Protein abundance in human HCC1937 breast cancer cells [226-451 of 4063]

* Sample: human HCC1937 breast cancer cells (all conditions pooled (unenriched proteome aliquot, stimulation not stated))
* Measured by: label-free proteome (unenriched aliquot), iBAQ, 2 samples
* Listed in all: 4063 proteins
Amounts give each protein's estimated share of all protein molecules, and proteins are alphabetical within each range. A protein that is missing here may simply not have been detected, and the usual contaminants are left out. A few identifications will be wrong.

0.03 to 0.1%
{"gene_name": "ABHD14B", "accession": "Q96IU4", "name": "Putative protein-lysine deacylase ABHD14B"}
{"gene_name": "ACADVL", "accession": "P49748", "name": "Very long-chain specific acyl-CoA dehydrogenase, mitochondrial"}
{"gene_name": "ACAT1", "accession": "P24752", "name": "Acetyl-CoA acetyltransferase, mitochondrial"}
{"gene_name": "ACOT13", "accession": "Q9NPJ3", "name": "Acyl-coenzyme A thioesterase 13"}
{"gene_name": "ACTN1", "accession": "P12814", "name": "Alpha-actinin-1"}
{"gene_name": "ACTR2", "accession": "P61160", "name": "Actin-related protein 2"}
{"gene_name": "ACTR3", "accession": "P61158", "name": "Actin-related protein 3"}
{"gene_name": "AGR2", "accession": "O95994", "name": "Anterior gradient protein 2 homolog"}
{"gene_name": "AGR3", "accession": "Q8TD06", "name": "Anterior gradient protein 3"}
{"gene_name": "AHNAK", "accession": "Q09666", "name": "Neuroblast differentiation-associated protein AHNAK"}
{"gene_name": "AHSA1", "accession": "O95433", "name": "Activator of 90 kDa heat shock protein ATPase homolog 1"}
{"gene_name": "AIFM1", "accession": "O95831", "name": "Apoptosis-inducing factor 1, mitochondrial"}
{"gene_name": "AKR1A1", "accession": "P14550", "name": "Aldo-keto reductase family 1 member A1"}
{"gene_name": "AKR1C2", "accession": "P52895", "name": "Aldo-keto reductase family 1 member C2"}
{"gene_name": "ALDH1A3", "accession": "P47895", "name": "Retinaldehyde dehydrogenase 3"}
{"gene_name": "ALDH3A2", "accession": "P51648", "name": "Aldehyde dehydrogenase family 3 member A2"}
{"gene_name": "ALDH7A1", "accession": "P49419", "name": "Alpha-aminoadipic semialdehyde dehydrogenase"}
{"gene_name": "ALDH9A1", "accession": "P49189", "name": "4-trimethylaminobutyraldehyde dehydrogenase"}
{"gene_name": "ANP32B", "accession": "Q92688", "name": "Acidic leucine-rich nuclear phosphoprotein 32 family member B"}
{"gene_name": "ANXA1", "accession": "P04083", "name": "Annexin A1"}
{"gene_name": "APRT", "accession": "P07741", "name": "Adenine phosphoribosyltransferase"}
{"gene_name": "ARL3", "accession": "P36405", "name": "ADP-ribosylation factor-like protein 3"}
{"gene_name": "ARPC3", "accession": "O15145", "name": "Actin-related protein 2/3 complex subunit 3"}
{"gene_name": "ARPC4", "accession": "P59998", "name": "Actin-related protein 2/3 complex subunit 4"}
{"gene_name": "ASS1", "accession": "P00966", "name": "Argininosuccinate synthase"}
{"gene_name": "ATIC", "accession": "P31939", "name": "Bifunctional purine biosynthesis protein ATIC"}
{"gene_name": "ATOX1", "accession": "O00244", "name": "Copper transport protein ATOX1"}
{"gene_name": "ATP1B1", "accession": "P05026", "name": "Sodium/potassium-transporting ATPase subunit beta-1"}
{"gene_name": "ATP5F1C", "accession": "P36542", "name": "ATP synthase F(1) complex subunit gamma, mitochondrial"}
{"gene_name": "ATP5PF", "accession": "P18859", "name": "ATP synthase peripheral stalk subunit F6, mitochondrial"}
{"gene_name": "ATP5PO", "accession": "P48047", "name": "ATP synthase peripheral stalk subunit OSCP, mitochondrial"}
{"gene_name": "B2M", "accession": "P61769", "name": "Beta-2-microglobulin"}
{"gene_name": "BID", "accession": "P55957", "name": "BH3-interacting domain death agonist"}
{"gene_name": "BLVRB", "accession": "P30043", "name": "Flavin reductase (NADPH)"}
{"gene_name": "BSG", "accession": "P35613", "name": "Basigin"}
{"gene_name": "C1QBP", "accession": "Q07021", "name": "Complement component 1 Q subcomponent-binding protein, mitochondrial"}
{"gene_name": "CAP1", "accession": "Q01518", "name": "Adenylyl cyclase-associated protein 1"}
{"gene_name": "CAPG", "accession": "P40121", "name": "Macrophage-capping protein"}
{"gene_name": "CAPNS1", "accession": "P04632", "name": "Calpain small subunit 1"}
{"gene_name": "CAPZB", "accession": "P47756", "name": "F-actin-capping protein subunit beta"}
{"gene_name": "CBR1", "accession": "P16152", "name": "Carbonyl reductase [NADPH] 1"}
{"gene_name": "CCT7", "accession": "Q99832", "name": "T-complex protein 1 subunit eta"}
{"gene_name": "CD44", "accession": "P16070", "name": "CD44 antigen"}
{"gene_name": "CD9", "accession": "P21926", "name": "CD9 antigen"}
{"gene_name": "CKMT1A", "accession": "P12532", "name": "Creatine kinase U-type, mitochondrial"}
{"gene_name": "CLTC", "accession": "Q00610", "name": "Clathrin heavy chain 1"}
{"gene_name": "COPZ1", "accession": "P61923", "name": "Coatomer subunit zeta-1"}
{"gene_name": "COTL1", "accession": "Q14019", "name": "Coactosin-like protein"}
{"gene_name": "COX4I1", "accession": "P13073", "name": "Cytochrome c oxidase subunit 4 isoform 1, mitochondrial"}
{"gene_name": "COX6C", "accession": "P09669", "name": "Cytochrome c oxidase subunit 6C"}
{"gene_name": "COX7A2", "accession": "P14406", "name": "Cytochrome c oxidase subunit 7A2, mitochondrial"}
{"gene_name": "CSE1L", "accession": "P55060", "name": "Exportin-2"}
{"gene_name": "CTNNA1", "accession": "P35221", "name": "Catenin alpha-1"}
{"gene_name": "CTSB", "accession": "P07858", "name": "Cathepsin B"}
{"gene_name": "CYB5A", "accession": "P00167", "name": "Cytochrome b5"}
{"gene_name": "CYB5R3", "accession": "P00387", "name": "NADH-cytochrome b5 reductase 3"}
{"gene_name": "CYC1", "accession": "P08574", "name": "Cytochrome c1, heme protein, mitochondrial"}
{"gene_name": "CYRIB", "accession": "Q9NUQ9", "name": "CYFIP-related Rac1 interactor B"}
{"gene_name": "DARS1", "accession": "P14868", "name": "Aspartate--tRNA ligase, cytoplasmic"}
{"gene_name": "DDOST", "accession": "P39656", "name": "Dolichyl-diphosphooligosaccharide--protein glycosyltransferase 48 kDa subunit"}
{"gene_name": "DDX17", "accession": "Q92841", "name": "Probable ATP-dependent RNA helicase DDX17"}
{"gene_name": "DSTN", "accession": "P60981", "name": "Destrin"}
{"gene_name": "ECHS1", "accession": "P30084", "name": "Enoyl-CoA hydratase, mitochondrial"}
{"gene_name": "ECI1", "accession": "P42126", "name": "Enoyl-CoA delta isomerase 1, mitochondrial"}
{"gene_name": "EEF1A2", "accession": "Q05639", "name": "Elongation factor 1-alpha 2"}
{"gene_name": "EEF1B2", "accession": "P24534", "name": "Elongation factor 1-beta"}
{"gene_name": "EFHD2", "accession": "Q96C19", "name": "EF-hand domain-containing protein D2"}
{"gene_name": "EHD1", "accession": "Q9H4M9", "name": "EH domain-containing protein 1"}
{"gene_name": "EIF2S3/EIF2S3B", "accession": "P41091", "name": "Eukaryotic translation initiation factor 2 subunit 3"}
{"gene_name": "EIF3F", "accession": "O00303", "name": "Eukaryotic translation initiation factor 3 subunit F"}
{"gene_name": "ELOC", "accession": "Q15369", "name": "Elongin-C"}
{"gene_name": "ERH", "accession": "P84090", "name": "Enhancer of rudimentary homolog"}
{"gene_name": "ERO1A", "accession": "Q96HE7", "name": "ERO1-like protein alpha"}
{"gene_name": "ETFB", "accession": "P38117", "name": "Electron transfer flavoprotein subunit beta"}
{"gene_name": "FASN", "accession": "P49327", "name": "Fatty acid synthase"}
{"gene_name": "FAU", "accession": "P62861", "name": "Ubiquitin-like FUBI-ribosomal protein eS30 fusion protein"}
{"gene_name": "FBP1", "accession": "P09467", "name": "Fructose-1,6-bisphosphatase 1"}
{"gene_name": "FH", "accession": "P07954", "name": "Fumarate hydratase, mitochondrial"}
{"gene_name": "FKBP2", "accession": "P26885", "name": "Peptidyl-prolyl cis-trans isomerase FKBP2"}
{"gene_name": "FSCN1", "accession": "Q16658", "name": "Fascin"}
{"gene_name": "G3BP1", "accession": "Q13283", "name": "Ras GTPase-activating protein-binding protein 1"}
{"gene_name": "G6PD", "accession": "P11413", "name": "Glucose-6-phosphate 1-dehydrogenase"}
{"gene_name": "GFUS", "accession": "Q13630", "name": "GDP-L-fucose synthase"}
{"gene_name": "GLRX3", "accession": "O76003", "name": "Glutaredoxin-3"}
{"gene_name": "GMPS", "accession": "P49915", "name": "GMP synthase [glutamine-hydrolyzing]"}
{"gene_name": "GOT1", "accession": "P17174", "name": "Aspartate aminotransferase, cytoplasmic"}
{"gene_name": "GSTK1", "accession": "Q9Y2Q3", "name": "Glutathione S-transferase kappa 1"}
{"gene_name": "GSTO1", "accession": "P78417", "name": "Glutathione S-transferase omega-1"}
{"gene_name": "H2AC14/H2AC12/H2AJ/…", "accession": "Q99878", "name": "Histone H2A type 1-J"}
{"gene_name": "H2BC13/H2BC14/H2BC15/…", "accession": "Q99880", "name": "Histone H2B type 1-L"}
{"gene_name": "H4C1", "accession": "P62805", "name": "Histone H4"}
{"gene_name": "HADH", "accession": "Q16836", "name": "Hydroxyacyl-coenzyme A dehydrogenase, mitochondrial"}
{"gene_name": "HADHA", "accession": "P40939", "name": "Trifunctional enzyme subunit alpha, mitochondrial"}
{"gene_name": "HADHB", "accession": "P55084", "name": "Trifunctional enzyme subunit beta, mitochondrial"}
{"gene_name": "HDGF", "accession": "P51858", "name": "Hepatoma-derived growth factor"}
{"gene_name": "HINT1", "accession": "P49773", "name": "Adenosine 5'-monophosphoramidase HINT1"}
{"gene_name": "HMGB2", "accession": "P26583", "name": "High mobility group protein B2"}
{"gene_name": "HNRNPAB", "accession": "Q99729", "name": "Heterogeneous nuclear ribonucleoprotein A/B"}
{"gene_name": "HNRNPC", "accession": "P07910", "name": "Heterogeneous nuclear ribonucleoproteins C1/C2"}
{"gene_name": "HNRNPD", "accession": "Q14103", "name": "Heterogeneous nuclear ribonucleoprotein D0"}
{"gene_name": "HSBP1", "accession": "O75506", "name": "Heat shock factor-binding protein 1"}
{"gene_name": "HSD17B10", "accession": "Q99714", "name": "3-hydroxyacyl-CoA dehydrogenase type-2"}
{"gene_name": "HSP90AB2P", "accession": "Q58FF8", "name": "Putative heat shock protein HSP 90-beta 2"}
{"gene_name": "HSPA4", "accession": "P34932", "name": "Heat shock 70 kDa protein 4"}
{"gene_name": "HYOU1", "accession": "Q9Y4L1", "name": "Hypoxia up-regulated protein 1"}
{"gene_name": "IMPDH2", "accession": "P12268", "name": "Inosine-5'-monophosphate dehydrogenase 2"}
{"gene_name": "IQGAP1", "accession": "P46940", "name": "Ras GTPase-activating-like protein IQGAP1"}
{"gene_name": "KARS1", "accession": "Q15046", "name": "Lysine--tRNA ligase"}
{"gene_name": "KHDRBS1", "accession": "Q07666", "name": "KH domain-containing, RNA-binding, signal transduction-associated protein 1"}
{"gene_name": "KPNB1", "accession": "Q14974", "name": "Importin subunit beta-1"}
{"gene_name": "LAMP1", "accession": "P11279", "name": "Lysosome-associated membrane glycoprotein 1"}
{"gene_name": "LCP1", "accession": "P13796", "name": "Plastin-2"}
{"gene_name": "LRRC59", "accession": "Q96AG4", "name": "Leucine-rich repeat-containing protein 59"}
{"gene_name": "MAPRE1", "accession": "Q15691", "name": "Microtubule-associated protein RP/EB family member 1"}
{"gene_name": "MAT2A", "accession": "P31153", "name": "S-adenosylmethionine synthase isoform type-2"}
{"gene_name": "MGST1", "accession": "P10620", "name": "Microsomal glutathione S-transferase 1"}
{"gene_name": "MT-CO2", "accession": "P00403", "name": "Cytochrome c oxidase subunit 2"}
{"gene_name": "MTHFD1", "accession": "P11586", "name": "C-1-tetrahydrofolate synthase, cytoplasmic"}
{"gene_name": "MYDGF", "accession": "Q969H8", "name": "Myeloid-derived growth factor"}
{"gene_name": "NAMPT", "accession": "P43490", "name": "Nicotinamide phosphoribosyltransferase"}
{"gene_name": "NANS", "accession": "Q9NR45", "name": "N-acetylneuraminate-9-phosphate synthase"}
{"gene_name": "NAXE", "accession": "Q8NCW5", "name": "NAD(P)H-hydrate epimerase"}
{"gene_name": "NMES1", "accession": "Q9C002", "name": "Normal mucosa of esophagus-specific gene 1 protein"}
{"gene_name": "NUDT21", "accession": "O43809", "name": "Cleavage and polyadenylation specificity factor subunit 5"}
{"gene_name": "NUDT5", "accession": "Q9UKK9", "name": "ADP-sugar pyrophosphatase"}
{"gene_name": "NUTF2", "accession": "P61970", "name": "Nuclear transport factor 2"}
{"gene_name": "OLA1", "accession": "Q9NTK5", "name": "Obg-like ATPase 1"}
{"gene_name": "PAICS", "accession": "P22234", "name": "Bifunctional phosphoribosylaminoimidazole carboxylase/phosphoribosylaminoimidazole succinocarboxamide synthetase"}
{"gene_name": "PAK2", "accession": "Q13177", "name": "Serine/threonine-protein kinase PAK 2"}
{"gene_name": "PCBP1", "accession": "Q15365", "name": "Poly(rC)-binding protein 1"}
{"gene_name": "PCBP2", "accession": "Q15366", "name": "Poly(rC)-binding protein 2"}
{"gene_name": "PDCD6", "accession": "O75340", "name": "Programmed cell death protein 6"}
{"gene_name": "PDCD6IP", "accession": "Q8WUM4", "name": "Programmed cell death 6-interacting protein"}
{"gene_name": "PFDN6", "accession": "O15212", "name": "Prefoldin subunit 6"}
{"gene_name": "PGD", "accession": "P52209", "name": "6-phosphogluconate dehydrogenase, decarboxylating"}
{"gene_name": "PHB2", "accession": "Q99623", "name": "Prohibitin-2"}
{"gene_name": "PLEC", "accession": "Q15149", "name": "Plectin"}
{"gene_name": "PPA2", "accession": "Q9H2U2", "name": "Inorganic pyrophosphatase 2, mitochondrial"}
{"gene_name": "PPP1CA", "accession": "P62136", "name": "Serine/threonine-protein phosphatase PP1-alpha catalytic subunit"}
{"gene_name": "PPP2R1A", "accession": "P30153", "name": "Serine/threonine-protein phosphatase 2A 65 kDa regulatory subunit A alpha isoform"}
{"gene_name": "PRDX2", "accession": "P32119", "name": "Peroxiredoxin-2"}
{"gene_name": "PSAT1", "accession": "Q9Y617", "name": "Phosphoserine aminotransferase"}
{"gene_name": "PSMA1", "accession": "P25786", "name": "Proteasome subunit alpha type-1"}
{"gene_name": "PSMA2", "accession": "P25787", "name": "Proteasome subunit alpha type-2"}
{"gene_name": "PSMA3", "accession": "P25788", "name": "Proteasome subunit alpha type-3"}
{"gene_name": "PSMB2", "accession": "P49721", "name": "Proteasome subunit beta type-2"}
{"gene_name": "PSMD11", "accession": "O00231", "name": "26S proteasome non-ATPase regulatory subunit 11"}
{"gene_name": "PTGR1", "accession": "Q14914", "name": "Prostaglandin reductase 1"}
{"gene_name": "RAB11B", "accession": "Q15907", "name": "Ras-related protein Rab-11B"}
{"gene_name": "RAB14", "accession": "P61106", "name": "Ras-related protein Rab-14"}
{"gene_name": "RAB5C", "accession": "P51148", "name": "Ras-related protein Rab-5C"}
{"gene_name": "RAC1", "accession": "P63000", "name": "Ras-related C3 botulinum toxin substrate 1"}
{"gene_name": "RAD23B", "accession": "P54727", "name": "UV excision repair protein RAD23 homolog B"}
{"gene_name": "RANBP1", "accession": "P43487", "name": "Ran-specific GTPase-activating protein"}
{"gene_name": "RAP1B/RAP1BL", "accession": "P61224", "name": "Ras-related protein Rap-1b"}
{"gene_name": "RARS1", "accession": "P54136", "name": "Arginine--tRNA ligase, cytoplasmic"}
{"gene_name": "RBP1", "accession": "P09455", "name": "Retinol-binding protein 1"}
{"gene_name": "RCN1", "accession": "Q15293", "name": "Reticulocalbin-1"}
{"gene_name": "REEP5", "accession": "Q00765", "name": "Receptor expression-enhancing protein 5"}
{"gene_name": "RPL10/RPL10L", "accession": "P27635", "name": "Large ribosomal subunit protein uL16"}
{"gene_name": "RPL11", "accession": "P62913", "name": "Large ribosomal subunit protein uL5"}
{"gene_name": "RPL13", "accession": "P26373", "name": "Large ribosomal subunit protein eL13"}
{"gene_name": "RPL13A", "accession": "P40429", "name": "Large ribosomal subunit protein uL13"}
{"gene_name": "RPL14", "accession": "P50914", "name": "Large ribosomal subunit protein eL14"}
{"gene_name": "RPL15", "accession": "P61313", "name": "Large ribosomal subunit protein eL15"}
{"gene_name": "RPL19", "accession": "P84098", "name": "Large ribosomal subunit protein eL19"}
{"gene_name": "RPL23", "accession": "P62829", "name": "Large ribosomal subunit protein uL14"}
{"gene_name": "RPL26/RPL26L1", "accession": "P61254", "name": "Large ribosomal subunit protein uL24"}
{"gene_name": "RPL28", "accession": "P46779", "name": "Large ribosomal subunit protein eL28"}
{"gene_name": "RPL3", "accession": "P39023", "name": "Large ribosomal subunit protein uL3"}
{"gene_name": "RPL38", "accession": "P63173", "name": "Large ribosomal subunit protein eL38"}
{"gene_name": "RPL5", "accession": "P46777", "name": "Large ribosomal subunit protein uL18"}
{"gene_name": "RPL6", "accession": "Q02878", "name": "Large ribosomal subunit protein eL6"}
{"gene_name": "RPL7", "accession": "P18124", "name": "Large ribosomal subunit protein uL30"}
{"gene_name": "RPL8", "accession": "P62917", "name": "Large ribosomal subunit protein uL2"}
{"gene_name": "RPLP0/RPLP0P6", "accession": "P05388", "name": "Large ribosomal subunit protein uL10"}
{"gene_name": "RPN1", "accession": "P04843", "name": "Dolichyl-diphosphooligosaccharide--protein glycosyltransferase subunit 1"}
{"gene_name": "RPN2", "accession": "P04844", "name": "Dolichyl-diphosphooligosaccharide--protein glycosyltransferase subunit 2"}
{"gene_name": "RPS11", "accession": "P62280", "name": "Small ribosomal subunit protein uS17"}
{"gene_name": "RPS19", "accession": "P39019", "name": "Small ribosomal subunit protein eS19"}
{"gene_name": "RPS2", "accession": "P15880", "name": "Small ribosomal subunit protein uS5"}
{"gene_name": "RPS20", "accession": "P60866", "name": "Small ribosomal subunit protein uS10"}
{"gene_name": "RPS3", "accession": "P23396", "name": "Small ribosomal subunit protein uS3"}
{"gene_name": "RPS3A", "accession": "P61247", "name": "Small ribosomal subunit protein eS1"}
{"gene_name": "RPS6", "accession": "P62753", "name": "Small ribosomal subunit protein eS6"}
{"gene_name": "RUVBL1", "accession": "Q9Y265", "name": "RuvB-like 1"}
{"gene_name": "RUVBL2", "accession": "Q9Y230", "name": "RuvB-like 2"}
{"gene_name": "S100A13", "accession": "Q99584", "name": "Protein S100-A13"}
{"gene_name": "S100A4", "accession": "P26447", "name": "Protein S100-A4"}
{"gene_name": "S100P", "accession": "P25815", "name": "Protein S100-P"}
{"gene_name": "SAR1A", "accession": "Q9NR31", "name": "Small COPII coat GTPase SAR1A"}
{"gene_name": "SEPTIN7", "accession": "Q16181", "name": "Septin-7"}
{"gene_name": "SERPINB1", "accession": "P30740", "name": "Leukocyte elastase inhibitor"}
{"gene_name": "SFPQ", "accession": "P23246", "name": "Splicing factor, proline- and glutamine-rich"}
{"gene_name": "SHMT2", "accession": "P34897", "name": "Serine hydroxymethyltransferase, mitochondrial"}
{"gene_name": "SKP1", "accession": "P63208", "name": "S-phase kinase-associated protein 1"}
{"gene_name": "SNRPF", "accession": "P62306", "name": "Small nuclear ribonucleoprotein F"}
{"gene_name": "SNRPG/SNRPGP15", "accession": "P62308", "name": "Small nuclear ribonucleoprotein G"}
{"gene_name": "SOD1", "accession": "P00441", "name": "Superoxide dismutase [Cu-Zn]"}
{"gene_name": "SQOR", "accession": "Q9Y6N5", "name": "Sulfide:quinone oxidoreductase, mitochondrial"}
{"gene_name": "SRP14", "accession": "P37108", "name": "Signal recognition particle 14 kDa protein"}
{"gene_name": "SRP9", "accession": "P49458", "name": "Signal recognition particle 9 kDa protein"}
{"gene_name": "SSR4", "accession": "P51571", "name": "Translocon-associated protein subunit delta"}
{"gene_name": "STRAP", "accession": "Q9Y3F4", "name": "Serine-threonine kinase receptor-associated protein"}
{"gene_name": "SYNCRIP", "accession": "O60506", "name": "Heterogeneous nuclear ribonucleoprotein Q"}
{"gene_name": "TALDO1", "accession": "P37837", "name": "Transaldolase"}
{"gene_name": "TBCA", "accession": "O75347", "name": "Tubulin-specific chaperone A"}
{"gene_name": "TECR", "accession": "Q9NZ01", "name": "Very-long-chain enoyl-CoA reductase"}
{"gene_name": "TP53I3", "accession": "Q53FA7", "name": "Quinone oxidoreductase PIG3"}
{"gene_name": "TPD52L1", "accession": "Q16890", "name": "Tumor protein D53"}
{"gene_name": "TPD52L2", "accession": "O43399", "name": "Tumor protein D54"}
{"gene_name": "TRIM28", "accession": "Q13263", "name": "Transcription intermediary factor 1-beta"}
{"gene_name": "TXNDC5", "accession": "Q8NBS9", "name": "Thioredoxin domain-containing protein 5"}
{"gene_name": "TXNRD1", "accession": "Q16881", "name": "Thioredoxin reductase 1, cytoplasmic"}
{"gene_name": "U2AF2", "accession": "P26368", "name": "Splicing factor U2AF 65 kDa subunit"}
{"gene_name": "UBE2L3", "accession": "P68036", "name": "Ubiquitin-conjugating enzyme E2 L3"}
{"gene_name": "UBE2N", "accession": "P61088", "name": "Ubiquitin-conjugating enzyme E2 N"}
{"gene_name": "UFM1", "accession": "P61960", "name": "Ubiquitin-fold modifier 1"}
{"gene_name": "UQCRB", "accession": "P14927", "name": "Cytochrome b-c1 complex subunit 7"}
{"gene_name": "UQCRC1", "accession": "P31930", "name": "Cytochrome b-c1 complex subunit 1, mitochondrial"}
{"gene_name": "VAT1", "accession": "Q99536", "name": "Synaptic vesicle membrane protein VAT-1 homolog"}
{"gene_name": "VDAC3", "accession": "Q9Y277", "name": "Non-selective voltage-gated ion channel VDAC3"}
{"gene_name": "WDR1", "accession": "O75083", "name": "WD repeat-containing protein 1"}
{"gene_name": "XRCC6", "accession": "P12956", "name": "X-ray repair cross-complementing protein 6"}
{"gene_name": "YWHAG", "accession": "P61981", "name": "14-3-3 protein gamma"}
{"gene_name": "YWHAQ", "accession": "P27348", "name": "14-3-3 protein theta"}